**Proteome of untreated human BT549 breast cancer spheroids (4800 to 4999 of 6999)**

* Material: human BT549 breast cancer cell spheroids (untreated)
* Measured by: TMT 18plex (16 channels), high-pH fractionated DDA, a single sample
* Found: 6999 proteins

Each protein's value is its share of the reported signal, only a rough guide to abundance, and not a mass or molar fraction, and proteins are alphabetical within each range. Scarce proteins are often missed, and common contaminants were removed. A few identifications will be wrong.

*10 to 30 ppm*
gene,protein_id,name
ABHD6,Q9BV23,Monoacylglycerol lipase ABHD6
ABL1,P00519,Tyrosine-protein kinase ABL1
ACTN3,Q08043,Alpha-actinin-3
ADCY9,O60503,Adenylate cyclase type 9
AGAP3,Q96P47,"Arf-GAP with GTPase, ANK repeat and PH domain-containing protein 3"
ALG11,Q2TAA5,"GDP-Man:Man(3)GlcNAc(2)-PP-Dol alpha-1,2-mannosyltransferase"
ALG13,Q9NP73,UDP-N-acetylglucosamine transferase subunit ALG13
ARHGAP29,Q52LW3,Rho GTPase-activating protein 29
ARMC10,Q8N2F6,Armadillo repeat-containing protein 10
ARPIN,Q7Z6K5,Arpin
ATL2,Q8NHH9,Atlastin-2
ATP5F1D,P30049,"ATP synthase F(1) complex subunit delta, mitochondrial"
BCAM,P50895,Basal cell adhesion molecule
BICC1,Q9H694,Protein bicaudal C homolog 1
BNC2,Q6ZN30,Zinc finger protein basonuclin-2
BRD7,Q9NPI1,Bromodomain-containing protein 7
BRI3BP,Q8WY22,BRI3-binding protein
BRMS1L,Q5PSV4,Breast cancer metastasis-suppressor 1-like protein
C1orf174,Q8IYL3,UPF0688 protein C1orf174
CASC3,O15234,Protein CASC3
CCNB2,O95067,G2/mitotic-specific cyclin-B2
CDC42BPG,Q6DT37,Serine/threonine-protein kinase MRCK gamma
CDKAL1,Q5VV42,Threonylcarbamoyladenosine tRNA methylthiotransferase
CEP85,Q6P2H3,Centrosomal protein of 85 kDa
CHD6,Q8TD26,Chromodomain-helicase-DNA-binding protein 6
CNPY4,Q8N129,Protein canopy homolog 4
COMMD1,Q8N668,COMM domain-containing protein 1
COMMD10,Q9Y6G5,COMM domain-containing protein 10
CPNE2,Q96FN4,Copine-2
CTBS,Q01459,Di-N-acetylchitobiase
CTNNAL1,Q9UBT7,Alpha-catulin
DDX55,Q8NHQ9,ATP-dependent RNA helicase DDX55
DDX60,Q8IY21,Probable ATP-dependent RNA helicase DDX60
DERL2,Q9GZP9,Derlin-2
DMXL2,Q8TDJ6,DmX-like protein 2
DNAJC25,Q9H1X3,DnaJ homolog subfamily C member 25
DNTTIP1,Q9H147,Deoxynucleotidyltransferase terminal-interacting protein 1
DOHH,Q9BU89,Deoxyhypusine hydroxylase
DPY19L4,Q7Z388,Probable C-mannosyltransferase DPY19L4
DTNA,Q9Y4J8,Dystrobrevin alpha
DYRK1B,Q9Y463,Dual specificity tyrosine-phosphorylation-regulated kinase 1B
EIF2D,P41214,Eukaryotic translation initiation factor 2D
ELK1,P19419,ETS domain-containing protein Elk-1
ELOVL5,Q9NYP7,Very long chain fatty acid elongase 5
EMC6,Q9BV81,ER membrane protein complex subunit 6
ENSEMBL:ENSBTAP00000038329,ENSEMBL:ENSBTAP00000038329,(Bos taurus) 9 kDa protein
EVI5,O60447,Ecotropic viral integration site 5 protein homolog
FADS1,O60427,Acyl-CoA (8-3)-desaturase
FAM118B,Q9BPY3,Protein FAM118B
FAM32A,Q9Y421,Protein FAM32A
FBXO28,Q9NVF7,F-box only protein 28
FBXO38,Q6PIJ6,F-box only protein 38
FHIT,P49789,Bis(5'-adenosyl)-triphosphatase
FLVCR1,Q9Y5Y0,Choline/ethanolamine transporter FLVCR1
FMN1,Q68DA7,Formin-1
FRG1,Q14331,Protein FRG1
FRMD6,Q96NE9,FERM domain-containing protein 6
FRMD8,Q9BZ67,FERM domain-containing protein 8
GALC,P54803,Galactocerebrosidase
GALNT4,Q8N4A0,Polypeptide N-acetylgalactosaminyltransferase 4
GAS1,P54826,Growth arrest-specific protein 1
GATA3,P23771,Trans-acting T-cell-specific transcription factor GATA-3
GGA1,Q9UJY5,ADP-ribosylation factor-binding protein GGA1
GNAI1,P63096,Guanine nucleotide-binding protein G(i) subunit alpha-1
GRIP1,Q9Y3R0,Glutamate receptor-interacting protein 1
H2BC26,Q8N257,Histone H2B type 3-B
HAUS3,Q68CZ6,HAUS augmin-like complex subunit 3
HEATR5B,Q9P2D3,HEAT repeat-containing protein 5B
HOMER1,Q86YM7,Homer protein homolog 1
HOOK2,Q96ED9,Protein Hook homolog 2
HSP90AB4P,Q58FF6,Putative heat shock protein HSP 90-beta 4
IFT56,A0AVF1,Intraflagellar transport protein 56
INTS11,Q5TA45,Integrator complex subunit 11
INTS12,Q96CB8,Integrator complex subunit 12
INTS5,Q6P9B9,Integrator complex subunit 5
IP6K1,Q92551,Inositol hexakisphosphate kinase 1
IRX5,P78411,Iroquois-class homeodomain protein IRX-5
ITFG2,Q969R8,KICSTOR complex protein ITFG2
ITPK1,Q13572,Inositol-tetrakisphosphate 1-kinase
KCNMA1,Q12791,Calcium-activated potassium channel subunit alpha-1
KIF20B,Q96Q89,Kinesin-like protein KIF20B
KLHDC4,Q8TBB5,Kelch domain-containing protein 4
LAPTM4B,Q86VI4,Lysosomal-associated transmembrane protein 4B
LDB1,Q86U70,LIM domain-binding protein 1
LDHD,Q86WU2,"Probable D-lactate dehydrogenase, mitochondrial"
LGALS8,O00214,Galectin-8
MAP3K7,O43318,Mitogen-activated protein kinase kinase kinase 7
MARS2,Q96GW9,"Methionine--tRNA ligase, mitochondrial"
MCOLN1,Q9GZU1,Mucolipin-1
MED8,Q96G25,Mediator of RNA polymerase II transcription subunit 8
MEF2D,Q14814,Myocyte-specific enhancer factor 2D
METTL15,A6NJ78,12S rRNA N(4)-cytidine methyltransferase METTL15
METTL2B,Q6P1Q9,tRNA N(3)-cytidine methyltransferase METTL2B
MITD1,Q8WV92,MIT domain-containing protein 1
MLST8,Q9BVC4,Target of rapamycin complex subunit LST8
MOB3A,Q96BX8,MOB kinase activator 3A
MRPS18B,Q9Y676,Small ribosomal subunit protein mS40
MSRB2,Q9Y3D2,"Methionine-R-sulfoxide reductase B2, mitochondrial"
MTHFS,P49914,5-formyltetrahydrofolate cyclo-ligase
MTNAP1,Q9BSJ5,Mitochondrial nucleoid-associated protein 1
MTX3,Q5HYI7,Metaxin-3
MUC5B,Q9HC84,Mucin-5B
NAA40,Q86UY6,N-alpha-acetyltransferase 40
NAGA,P17050,Alpha-N-acetylgalactosaminidase
NANP,Q8TBE9,N-acylneuraminate-9-phosphatase
NARS2,Q96I59,Asparaginyl-tRNA synthetase
NAT14,Q8WUY8,Probable N-acetyltransferase 14
NCKIPSD,Q9NZQ3,NCK-interacting protein with SH3 domain
NELFCD,Q8IXH7,Negative elongation factor C/D
NFX1,Q12986,Transcriptional repressor NF-X1
NKTR,P30414,NK-tumor recognition protein
NMT2,O60551,Glycylpeptide N-tetradecanoyltransferase 2
NSMCE3,Q96MG7,Non-structural maintenance of chromosomes element 3 homolog
NUDT1,P36639,Oxidized purine nucleoside triphosphate hydrolase
NUP42,O15504,Nucleoporin NUP42
OARD1,Q9Y530,ADP-ribose glycohydrolase OARD1
PANK3,Q9H999,Pantothenate kinase 3
PARP12,Q9H0J9,Protein mono-ADP-ribosyltransferase PARP12
PET100,P0DJ07,"Protein PET100 homolog, mitochondrial"
PHACTR4,Q8IZ21,Phosphatase and actin regulator 4
PHLDB1,Q86UU1,Pleckstrin homology-like domain family B member 1
PITPNM1,O00562,Membrane-associated phosphatidylinositol transfer protein 1
PLEKHA6,Q9Y2H5,Pleckstrin homology domain-containing family A member 6
POGK,Q9P215,Pogo transposable element with KRAB domain
POLE,Q07864,DNA polymerase epsilon catalytic subunit A
POLR1F,Q3B726,DNA-directed RNA polymerase I subunit RPA43
PPOX,P50336,Protoporphyrinogen oxidase
PPP1R12C,Q9BZL4,Protein phosphatase 1 regulatory subunit 12C
PRKCI,P41743,Protein kinase C iota type
PRPF38A,Q8NAV1,Pre-mRNA-splicing factor 38A
Q6ZSR9,Q6ZSR9,Uncharacterized protein FLJ45252
QTRT2,Q9H974,Queuine tRNA-ribosyltransferase accessory subunit 2
RAB3D,O95716,Ras-related protein Rab-3D
RAB8B,Q92930,Ras-related protein Rab-8B
RARRES1,P49788,Retinoic acid receptor responder protein 1
RASAL2,Q9UJF2,Ras GTPase-activating protein nGAP
RCOR3,Q9P2K3,REST corepressor 3
RELB,Q01201,Transcription factor RelB
RIOK3,O14730,Serine/threonine-protein kinase RIO3
RNF149,Q8NC42,E3 ubiquitin-protein ligase RNF149
RSRC1,Q96IZ7,Serine/Arginine-related protein 53
RUFY3,Q7L099,Protein RUFY3
SARM1,Q6SZW1,NAD(+) hydrolase SARM1
SBF1,O95248,Myotubularin-related protein 5
SCAMP2,O15127,Secretory carrier-associated membrane protein 2
SELENOT,P62341,Thioredoxin reductase-like selenoprotein T
SERPINB8,P50452,Serpin B8
SETMAR,Q53H47,Histone-lysine N-methyltransferase SETMAR
SFRP2,Q96HF1,Secreted frizzled-related protein 2
SLC25A16,P16260,Solute carrier family 25 member 16
SLC27A1,Q6PCB7,Long-chain fatty acid transport protein 1
SLC39A10,Q9ULF5,Zinc transporter ZIP10
SMG6,Q86US8,Telomerase-binding protein EST1A
SNUPN,O95149,Snurportin-1
SPINT2,O43291,Kunitz-type protease inhibitor 2
SYF2,O95926,Pre-mRNA-splicing factor SYF2
TAF9B,Q9HBM6,Transcription initiation factor TFIID subunit 9B
TANC1,Q9C0D5,Protein TANC1
TBC1D24,Q9ULP9,TBC1 domain family member 24
TBCK,Q8TEA7,TBC domain-containing protein kinase-like protein
TEAD1,P28347,Transcriptional enhancer factor TEF-1
TEX30,Q5JUR7,Testis-expressed protein 30
TGS1,Q96RS0,Trimethylguanosine synthase
THTPA,Q9BU02,Thiamine-triphosphatase
TIMM22,Q9Y584,Mitochondrial import inner membrane translocase subunit Tim22
TMED3,Q9Y3Q3,Transmembrane emp24 domain-containing protein 3
TMEM115,Q12893,Transmembrane protein 115
TMEM70,Q9BUB7,"Transmembrane protein 70, mitochondrial"
TMT1B,Q6UX53,Thiol S-methyltransferase TMT1B
TMX4,Q9H1E5,Thioredoxin-related transmembrane protein 4
TRABD,Q9H4I3,TraB domain-containing protein
TRIM65,Q6PJ69,E3 ubiquitin-protein ligase TRIM65
TRIQK,Q629K1,Triple QxxK/R motif-containing protein
TRMT61A,Q96FX7,tRNA (adenine(58)-N(1))-methyltransferase catalytic subunit TRMT61A
TSC22D1,Q15714,TSC22 domain family protein 1
TSPAN15,O95858,Tetraspanin-15
TTC39B,Q5VTQ0,Tetratricopeptide repeat protein 39B
TTC39C,Q8N584,Tetratricopeptide repeat protein 39C
TTK,P33981,Dual specificity protein kinase TTK
TUBA4A,P68366,Tubulin alpha-4A chain
UBB,P0CG47,Polyubiquitin-B
UBE2D2,P62837,Ubiquitin-conjugating enzyme E2 D2
UQCC4,Q4G0I0,Ubiquinol-cytochrome c reductase complex assembly factor 4
USF1,P22415,Upstream stimulatory factor 1
VEZT,Q9HBM0,Vezatin
VWA8,A3KMH1,von Willebrand factor A domain-containing protein 8
WDFY3,Q8IZQ1,WD repeat and FYVE domain-containing protein 3
WDR59,Q6PJI9,GATOR2 complex protein WDR59
WDR73,Q6P4I2,Integrator complex assembly factor WDR73
WRAP53,Q9BUR4,Telomerase Cajal body protein 1
XYLB,O75191,Xylulose kinase
YTHDF1,Q9BYJ9,YTH domain-containing family protein 1
ZBTB10,Q96DT7,Zinc finger and BTB domain-containing protein 10
ZBTB14,O43829,Zinc finger and BTB domain-containing protein 14
ZHX1,Q9UKY1,Zinc fingers and homeoboxes protein 1
ZMYND11,Q15326,Zinc finger MYND domain-containing protein 11
ZNF207,O43670,BUB3-interacting and GLEBS motif-containing protein ZNF207
ZNF316,A6NFI3,Zinc finger protein 316
ZNF330,Q9Y3S2,Zinc finger protein 330
ZNF512,Q96ME7,Zinc finger protein 512